== Fecal metabolites of Swiss Webster mice colonized with a six-member defined gut bacterial community including Clostridium sporogenes ==

Germ-free male Swiss Webster mice were colonized with six human gut bacteria, namely Bacteroides thetaiotaomicron, Collinsella aerofaciens, Eubacterium rectale, Parabacteroides distasonis, Edwardsiella tarda and the amino-acid-fermenting Clostridium sporogenes, and sampled after four weeks. Feces were analyzed by reversed-phase LC-MS in negative ion mode against a library of authentic standards.

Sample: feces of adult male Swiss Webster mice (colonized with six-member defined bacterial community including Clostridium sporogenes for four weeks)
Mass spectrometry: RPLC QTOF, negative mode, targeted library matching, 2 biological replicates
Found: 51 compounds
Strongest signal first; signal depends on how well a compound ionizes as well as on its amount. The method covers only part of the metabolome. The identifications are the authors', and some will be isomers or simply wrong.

rank	molecule
1	Taurocholic acid
2	Pentadecanoic acid
3	Leucine or Norleucine
4	Methylmalonic acid or Succinic acid
5	Glutamic acid
6	Arabinose
7	Methyl beta-galactoside
8	Norvaline
9	Gulonic acid gamma-lactone
10	N-Acetylmethionine
11	Malic acid
12	Aspartic acid
13	Phenylalanine
14	Allo-isoleucine or Isoleucine
15	4-Aminobutyric acid
16	Galactitol or Mannitol
17	Lactic acid
18	CAR 12:0
19	Pyroglutamic acid
20	1,6-Anhydroglucose
21	Alanine or Sarcosine
22	Pantothenic acid
23	Taurochenodeoxycholic acid
24	Taurine
25	Tauroursodeoxycholic acid
26	Hydroxyglutaric acid or Citramalic acid
27	2-Hydroxy-3-methylpentanoic acid or 2-Hydroxy-4-methylpentanoic acid
28	Glutamine
29	Inosine
30	Methionine
31	Fumaric acid or Maleic acid
32	N-Acetylglutamic acid
33	Histidine
34	Galactaric acid or Saccharic acid
35	Serine
36	Allothreonine or Homoserine
37	Malonic acid
38	3-Hydroxyisovaleric acid
39	Ferulic acid
40	N-Acetylalanine
41	6-Hydroxynicotinic acid
42	Nicotinic acid or Picolinic acid
43	Glyceric acid
44	4-Hydroxyphenylacetic acid or Mandelic acid
45	Hydroxyphenyllactic acid
46	Syringic acid
47	4-Ethyloctanoic acid
48	Homovanillic acid sulfate
49	Isethionic acid
50	4-Methylvaleric acid
51	2,6-Dihydroxybenzoic acid

Taurocholic acid is the most intense signal, followed by fatty acids, amino acids and a methylmalonic or succinic acid peak. A hydroxy-methylpentanoic acid, a reduced leucine or isoleucine product typical of C. sporogenes, is detected.